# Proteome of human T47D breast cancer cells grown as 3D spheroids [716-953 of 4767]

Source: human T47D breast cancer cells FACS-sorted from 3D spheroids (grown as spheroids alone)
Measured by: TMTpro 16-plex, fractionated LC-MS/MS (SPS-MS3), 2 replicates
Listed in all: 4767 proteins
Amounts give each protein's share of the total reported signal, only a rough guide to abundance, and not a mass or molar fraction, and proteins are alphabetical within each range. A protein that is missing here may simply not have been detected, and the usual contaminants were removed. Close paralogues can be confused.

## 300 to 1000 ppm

| Gene | Description |
| --- | --- |
| ACIN1 | Apoptotic chromatin condensation inducer in the nucleus |
| ADK | Adenosine kinase |
| ALDH18A1 | Delta-1-pyrroline-5-carboxylate synthase |
| ANLN | Anillin |
| AP1B1 | AP-1 complex subunit beta-1 |
| AP2A1 | AP-2 complex subunit alpha-1 |
| ARFIP1 | Arfaptin-1 |
| ATP6V1B2 | V-type proton ATPase subunit B, brain isoform |
| ATXN2L | Ataxin-2-like protein |
| BZW1 | eIF5-mimic protein 2 |
| CELF1 | CUGBP Elav-like family member 1 |
| CMPK1 | UMP-CMP kinase |
| COPS2 | COP9 signalosome complex subunit 2 |
| CPSF6 | Cleavage and polyadenylation specificity factor subunit 6 |
| CPSF7 | Cleavage and polyadenylation specificity factor subunit 7 |
| CRK | Adapter molecule crk |
| CUL3 | Cullin-3 |
| CYCS | Cytochrome c |
| DDX23 | Probable ATP-dependent RNA helicase DDX23 |
| DLAT | Dihydrolipoyllysine-residue acetyltransferase component of pyruvate dehydrogenase complex, mitochondrial |
| DNAJB1 | DnaJ homolog subfamily B member 1 |
| DNAJB11 | DnaJ homolog subfamily B member 11 |
| DSTN | Destrin |
| EDC4 | Enhancer of mRNA-decapping protein 4 |
| EIF3G | Eukaryotic translation initiation factor 3 subunit G |
| EPS8L2 | Epidermal growth factor receptor kinase substrate 8-like protein 2 |
| ERO1A | ERO1-like protein alpha |
| FBP1 | Fructose-1,6-bisphosphatase 1 |
| G3BP2 | Ras GTPase-activating protein-binding protein 2 |
| GNPDA1 | Glucosamine-6-phosphate deaminase 1 |
| GRIPAP1 | GRIP1-associated protein 1 |
| GSTP1 | Glutathione S-transferase P |
| IDH3A | Isocitrate dehydrogenase [NAD] subunit alpha, mitochondrial |
| IPO7 | Importin-7 |
| IVD | Isovaleryl-CoA dehydrogenase, mitochondrial |
| KHDRBS1 | KH domain-containing, RNA-binding, signal transduction-associated protein 1 |
| KLC1 | Kinesin light chain 1 |
| MAN2B1 | Lysosomal alpha-mannosidase |
| MCTS1 | Malignant T-cell-amplified sequence 1 |
| ME2 | NAD-dependent malic enzyme, mitochondrial |
| MMAB | Corrinoid adenosyltransferase MMAB |
| MYO1C | Unconventional myosin-Ic |
| NOLC1 | Nucleolar and coiled-body phosphoprotein 1 |
| NUP54 | Nucleoporin p54 |
| OGA | Protein O-GlcNAcase |
| PACS1 | Phosphofurin acidic cluster sorting protein 1 |
| PAF1 | RNA polymerase II-associated factor 1 homolog |
| PC | Pyruvate carboxylase, mitochondrial |
| PFN2 | Profilin-2 |
| PMM2 | Phosphomannomutase 2 |
| PMVK | Phosphomevalonate kinase |
| PREP | Prolyl endopeptidase |
| PRMT1 | Protein arginine N-methyltransferase 1 |
| PSMB5 | Proteasome subunit beta type-5 |
| PSMD14 | 26S proteasome non-ATPase regulatory subunit 14 |
| PTGR1 | Prostaglandin reductase 1 |
| RAB14 | Ras-related protein Rab-14 |
| RPAP3 | RNA polymerase II-associated protein 3 |
| RPL10 | 60S ribosomal protein L10 |
| RPL21 | Large ribosomal subunit protein eL21 |
| RPL23 | Large ribosomal subunit protein uL14 |
| RPL23A | Large ribosomal subunit protein uL23 |
| RPL35A | Large ribosomal subunit protein eL33 |
| RPL9 | Large ribosomal subunit protein uL6 |
| RPS8 | Small ribosomal subunit protein eS8 |
| SAFB2 | Scaffold attachment factor B2 |
| SBDS | Ribosome maturation protein SBDS |
| SCRN1 | Secernin-1 |
| SEPTIN2 | Septin-2 |
| SERPINB6 | Serpin B6 |
| SNRPD3 | Small nuclear ribonucleoprotein Sm D3 |
| SRP68 | Signal recognition particle subunit SRP68 |
| SRSF3 | Serine/arginine-rich splicing factor 3 |
| TJP2 | Tight junction protein 2 |
| TOP1 | DNA topoisomerase 1 |
| TPD52L2 | Tumor protein D54 |
| TRA2B | Transformer-2 protein homolog beta |
| TUBB6 | Tubulin beta-6 chain |
| UMPS | Uridine 5'-monophosphate synthase |
| USP10 | Ubiquitin carboxyl-terminal hydrolase 10 |
| UTRN | Utrophin |
| VPS26A | Vacuolar protein sorting-associated protein 26A |
| VPS35 | Vacuolar protein sorting-associated protein 35 |
| XPNPEP1 | Xaa-Pro aminopeptidase 1 |
| YWHAB | 14-3-3 protein beta/alpha |
| YWHAQ | 14-3-3 protein theta |

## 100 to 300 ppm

| Gene | Protein name |
| --- | --- |
| ABAT | 4-aminobutyrate aminotransferase, mitochondrial |
| ABCF1 | ATP-binding cassette sub-family F member 1 |
| ABHD14B | Putative protein-lysine deacylase ABHD14B |
| ACOT1 | Acyl-coenzyme A thioesterase 1 |
| ACSS1 | Acetyl-coenzyme A synthetase 2-like, mitochondrial |
| ADSS2 | Adenylosuccinate synthetase isozyme 2 |
| AIMP1 | Aminoacyl tRNA synthase complex-interacting multifunctional protein 1 |
| ANKHD1 | Ankyrin repeat and KH domain-containing protein 1 |
| ANXA11 | Annexin A11 |
| ANXA7 | Annexin A7 |
| ARFGAP1 | ADP-ribosylation factor GTPase-activating protein 1 |
| ARPIN | Arpin |
| ATP5F1C | ATP synthase F(1) complex subunit gamma, mitochondrial |
| ATP5F1E | ATP synthase F(1) complex subunit epsilon, mitochondrial |
| ATP5PO | ATP synthase peripheral stalk subunit OSCP, mitochondrial |
| BPNT1 | 3'(2'),5'-bisphosphate nucleotidase 1 |
| CBX3 | Chromobox protein homolog 3 |
| CD2AP | CD2-associated protein |
| CD2BP2 | CD2 antigen cytoplasmic tail-binding protein 2 |
| CDC73 | Parafibromin |
| COPS5 | COP9 signalosome complex subunit 5 |
| COPS6 | COP9 signalosome complex subunit 6 |
| COPZ1 | Coatomer subunit zeta-1 |
| CPNE3 | Copine-3 |
| CSTF3 | Cleavage stimulation factor subunit 3 |
| CTNNB1 | Catenin beta-1 |
| CTPS2 | CTP synthase 2 |
| CTSZ | Cathepsin Z |
| CUL4B | Cullin-4B |
| DBN1 | Drebrin |
| DCXR | L-xylulose reductase |
| DNMT1 | DNA (cytosine-5)-methyltransferase 1 |
| DTYMK | Thymidylate kinase |
| ECPAS | Proteasome adapter and scaffold protein ECM29 |
| ERC1 | ELKS/Rab6-interacting/CAST family member 1 |
| ESYT1 | Extended synaptotagmin-1 |
| FAF1 | FAS-associated factor 1 |
| FAM50A | Protein FAM50A |
| FAM83H | Protein FAM83H |
| FBXO22 | F-box only protein 22 |
| FKBP10 | Peptidyl-prolyl cis-trans isomerase FKBP10 |
| FLII | Protein flightless-1 homolog |
| FNTA | Protein farnesyltransferase/geranylgeranyltransferase type-1 subunit alpha |
| FUBP1 | Far upstream element-binding protein 1 |
| GALK1 | Galactokinase |
| GET3 | ATPase GET3 |
| GET4 | Golgi to ER traffic protein 4 homolog |
| GIGYF2 | GRB10-interacting GYF protein 2 |
| GPKOW | G-patch domain and KOW motifs-containing protein |
| GRHPR | Glyoxylate reductase/hydroxypyruvate reductase |
| GSTK1 | Glutathione S-transferase kappa 1 |
| GSTM4 | Glutathione S-transferase Mu 4 |
| H1-4 | Histone H1.4 |
| H1-5 | Histone H1.5 |
| HDAC2 | Histone deacetylase 2 |
| HSPA6 | Heat shock 70 kDa protein 6 |
| KIF13B | Kinesin-like protein KIF13B |
| LANCL1 | Glutathione S-transferase LANCL1 |
| LARP1 | La-related protein 1 |
| LARP7 | La-related protein 7 |
| LDHB | L-lactate dehydrogenase B chain |
| LGALS1 | Galectin-1 |
| LRPAP1 | Alpha-2-macroglobulin receptor-associated protein |
| MAP1B | Microtubule-associated protein 1B |
| MAT2B | Methionine adenosyltransferase 2 subunit beta |
| MRTO4 | mRNA turnover protein 4 homolog |
| MSH6 | DNA mismatch repair protein Msh6 |
| NAA10 | N-alpha-acetyltransferase 10 |
| NBN | Nibrin |
| NELFE | Negative elongation factor E |
| NIPSNAP3A | Protein NipSnap homolog 3A |
| NIT2 | Omega-amidase NIT2 |
| NUDT5 | ADP-sugar pyrophosphatase |
| NUP153 | Nuclear pore complex protein Nup153 |
| OSTF1 | Osteoclast-stimulating factor 1 |
| PALLD | Palladin |
| PAPSS1 | Bifunctional 3'-phosphoadenosine 5'-phosphosulfate synthase 1 |
| PCK2 | Phosphoenolpyruvate carboxykinase [GTP], mitochondrial |
| PFAS | Phosphoribosylformylglycinamidine synthase |
| PGLS | 6-phosphogluconolactonase |
| PHB1 | Prohibitin 1 |
| PICALM | Phosphatidylinositol-binding clathrin assembly protein |
| PIN4 | Peptidyl-prolyl cis-trans isomerase NIMA-interacting 4 |
| PLOD1 | Procollagen-lysine,2-oxoglutarate 5-dioxygenase 1 |
| PLS1 | Plastin-1 |
| PPP2R5D | Serine/threonine-protein phosphatase 2A 56 kDa regulatory subunit delta isoform |
| PRDX3 | Thioredoxin-dependent peroxide reductase, mitochondrial |
| PRPF31 | U4/U6 small nuclear ribonucleoprotein Prp31 |
| PRPF4 | U4/U6 small nuclear ribonucleoprotein Prp4 |
| PSMB4 | Proteasome subunit beta type-4 |
| PSMD5 | 26S proteasome non-ATPase regulatory subunit 5 |
| PSMD7 | 26S proteasome non-ATPase regulatory subunit 7 |
| PSMG2 | Proteasome assembly chaperone 2 |
| PTPN1 | Tyrosine-protein phosphatase non-receptor type 1 |
| PTPN23 | Tyrosine-protein phosphatase non-receptor type 23 |
| RAB5C | Ras-related protein Rab-5C |
| RAD23B | UV excision repair protein RAD23 homolog B |
| RAE1 | mRNA export factor RAE1 |
| RBM12B | RNA-binding protein 12B |
| RELA | Transcription factor p65 |
| RFC5 | Replication factor C subunit 5 |
| RMDN1 | Regulator of microtubule dynamics protein 1 |
| RNPS1 | RNA-binding protein with serine-rich domain 1 |
| RPL11 | Large ribosomal subunit protein uL5 |
| RPL18 | Large ribosomal subunit protein eL18 |
| RPL26L1 | Ribosomal protein uL24-like |
| RPL27 | Large ribosomal subunit protein eL27 |
| RPS21 | Small ribosomal subunit protein eS21 |
| RRM2 | Ribonucleoside-diphosphate reductase subunit M2 |
| RTF1 | RNA polymerase-associated protein RTF1 homolog |
| S100A11 | Protein S100-A11 |
| SAMHD1 | Deoxynucleoside triphosphate triphosphohydrolase SAMHD1 |
| SART1 | U4/U6.U5 tri-snRNP-associated protein 1 |
| SEC23A | Protein transport protein Sec23A |
| SEC23B | Protein transport protein Sec23B |
| SELENBP1 | Methanethiol oxidase |
| SEPHS1 | Selenide, water dikinase 1 |
| SF3A2 | Splicing factor 3A subunit 2 |
| SLC3A2 | Amino acid transporter heavy chain SLC3A2 |
| SLK | STE20-like serine/threonine-protein kinase |
| STARD10 | START domain-containing protein 10 |
| STK24 | Serine/threonine-protein kinase 24 |
| SYAP1 | Synapse-associated protein 1 |
| SYNE2 | Nesprin-2 |
| TAF15 | TATA-binding protein-associated factor 2N |
| TBCE | Tubulin-specific chaperone E |
| TGM2 | Protein-glutamine gamma-glutamyltransferase 2 |
| THUMPD3 | tRNA (guanine(6)-N(2))-methyltransferase THUMP3 |
| TMED10 | Transmembrane emp24 domain-containing protein 10 |
| TMOD3 | Tropomodulin-3 |
| TPI1 | Triosephosphate isomerase |
| TPP2 | Tripeptidyl-peptidase 2 |
| TSG101 | Tumor susceptibility gene 101 protein |
| TSN | Translin |
| TSNAX | Translin-associated protein X |
| TST | Thiosulfate sulfurtransferase |
| TXLNA | Alpha-taxilin |
| TXNRD1 | Thioredoxin reductase 1, cytoplasmic |
| UAP1L1 | UDP-N-acetylhexosamine pyrophosphorylase-like protein 1 |
| UBA2 | SUMO-activating enzyme subunit 2 |
| UBE2O | (E3-independent) E2 ubiquitin-conjugating enzyme |
| UBE2V1 | Ubiquitin-conjugating enzyme E2 variant 1 |
| UBLCP1 | Ubiquitin-like domain-containing CTD phosphatase 1 |
| UBXN1 | UBX domain-containing protein 1 |
| UFD1 | Ubiquitin recognition factor in ER-associated degradation protein 1 |
| UGP2 | UTP--glucose-1-phosphate uridylyltransferase |
| UNC45A | Protein unc-45 homolog A |
| USP47 | Ubiquitin carboxyl-terminal hydrolase 47 |
| USP9X | Ubiquitin carboxyl-terminal hydrolase 9X |
| YBX1 | Y-box-binding protein 1 |
| ZC3HAV1 | Zinc finger CCCH-type antiviral protein 1 |
| ZNF185 | Zinc finger protein 185 |